== Huntingtin co-immunoprecipitation from human iPSC-derived striatal neurons ==

Striatal neurons were differentiated from human induced pluripotent stem cells, including lines from people with Huntington's disease and from controls. Huntingtin (HTT), whose expanded polyglutamine tract causes the disease, was immunoprecipitated from neuron lysates with an antibody that recognizes the total protein, whatever the length of its polyglutamine tract. Proteins captured in parallel by an anti-GFP antibody, whose target is not present in these cells, mark nonspecific background. Co-purifying proteins were identified and quantified by label-free mass spectrometry.

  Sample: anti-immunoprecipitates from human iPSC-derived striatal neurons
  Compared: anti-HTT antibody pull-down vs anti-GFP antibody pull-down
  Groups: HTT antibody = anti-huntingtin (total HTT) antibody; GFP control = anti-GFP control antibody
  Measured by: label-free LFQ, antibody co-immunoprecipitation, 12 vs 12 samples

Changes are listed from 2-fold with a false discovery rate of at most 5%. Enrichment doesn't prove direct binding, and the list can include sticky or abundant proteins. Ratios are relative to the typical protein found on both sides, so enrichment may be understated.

Of 1827 proteins compared, 51 were enriched.

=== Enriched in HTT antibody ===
  HTT [P42858]  910x, 12/12 agree, q=9e-12
  ATF7IP [Q6VMQ6]  220x, 12/12 agree, q=5e-11
  SRGAP1 [Q7Z6B7]  110x, 9/9 agree, q=3e-12
  NUP205 [Q92621]  63x, 12/12 agree, q=2e-14
  SETDB1 [Q15047]  39x, 9/9 agree, q=6e-07
  CAP1 [Q01518]  26x, 12/12 agree, q=1e-10
  RAB11FIP2 [Q7L804]  10x, 9/9 agree, q=3e-10
  CLINT1 [Q14677]  6x, 12/12 agree, q=4e-10
  RBMX [P38159]  4.9x, 12/12 agree, q=4e-14
  KHDRBS3 [O75525]  3.8x, 11/12 agree, q=5e-06
  DHX29 [Q7Z478]  3.5x, 9/9 agree, q=1e-05
  ELAVL2 [Q12926]  3.1x, 9/9 agree, q=3e-08
  CSE1L [P55060]  3x, 11/12 agree, q=0.05
  HNRNPA3 [P51991]  3x, 12/12 agree, q=4e-10
  SAFB [Q15424]  3x, 12/12 agree, q=6e-14
  NCOA5 [Q9HCD5]  2.9x, 12/12 agree, q=1e-11
  ELAVL3 [Q14576]  2.9x, 9/9 agree, q=9e-10
  MCRIP1 [C9JLW8]  2.7x, 11/12 agree, q=0.004
  YBX3 [P16989]  2.7x, 12/12 agree, q=9e-09
  SAFB2 [Q14151]  2.7x, 12/12 agree, q=2e-12
  RBMXL1 [Q96E39]  2.7x, 12/12 agree, q=6e-12
  ATXN2 [Q99700]  2.6x, 12/12 agree, q=3e-08
  PABPC1/PABPC3 [P11940]  2.6x, 12/12 agree, q=2e-08
  SHFL [Q9NUL5]  2.5x, 9/9 agree, q=4e-06
  MAGOHB [Q96A72]  2.4x, 12/12 agree, q=0.0001
  TRA2B [P62995]  2.3x, 12/12 agree, q=2e-11
  ELAVL1 [Q15717]  2.3x, 12/12 agree, q=3e-08
  ELAVL4 [P26378]  2.3x, 8/9 agree, q=0.002
  MRPS7 [Q9Y2R9]  2.3x, 12/12 agree, q=2e-07
  HNRNPA2B1 [P22626]  2.3x, 12/12 agree, q=8e-10
  MOV10 [Q9HCE1]  2.3x, 12/12 agree, q=3e-07
  SRSF9 [Q13242]  2.3x, 12/12 agree, q=2e-08
  UPF1 [Q92900]  2.3x, 12/12 agree, q=6e-08
  TRA2A [Q13595]  2.2x, 12/12 agree, q=7e-09
  Q5T6W5  2.2x, 7/9 agree, q=0.01
  TOPORS [Q9NS56]  2.2x, 12/12 agree, q=5e-07
  YTHDC1 [Q96MU7]  2.1x, 12/12 agree, q=7e-09
  FAM120C [Q9NX05]  2.1x, 9/9 agree, q=5e-05
  HNRNPA1/HNRNPA1L2 [P09651]  2.1x, 12/12 agree, q=6e-08
  KHDRBS1 [Q07666]  2.1x, 12/12 agree, q=2e-10
  ZNF326 [Q5BKZ1]  2.1x, 12/12 agree, q=6e-10
  YBX1 [P67809]  2.1x, 12/12 agree, q=6e-07
  PABPC4 [Q13310]  2x, 12/12 agree, q=2e-06
  RALY [Q9UKM9]  2x, 12/12 agree, q=9e-10
  IGF2BP1 [Q9NZI8]  2x, 12/12 agree, q=2e-08
  RCC1L [Q96I51]  2x, 5/5 agree, q=0.005
  HNRNPH3 [P31942]  2x, 12/12 agree, q=4e-08
  RBM12B [Q8IXT5]  2x, 12/12 agree, q=1e-05

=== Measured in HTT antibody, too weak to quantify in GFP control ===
  F8A1 [P23610]  12/12 replicates
  STK4 [Q13043]  10/12 replicates
  RASSF4 [Q9H2L5]  12/12 replicates

The 40-kDa huntingtin-associated protein (HAP40, encoded by F8A1), a well-established binding partner of huntingtin, was detected only in the huntingtin pull-downs. Many of the other enriched proteins are RNA-binding proteins, including the neuronal ELAV-like family, several hnRNPs, SAFB1 and SAFB2, ataxin-2 and poly(A)-binding protein 1. Neurons from control and patient-derived lines are pooled here, and a single-step immunoprecipitation can capture indirect as well as direct partners.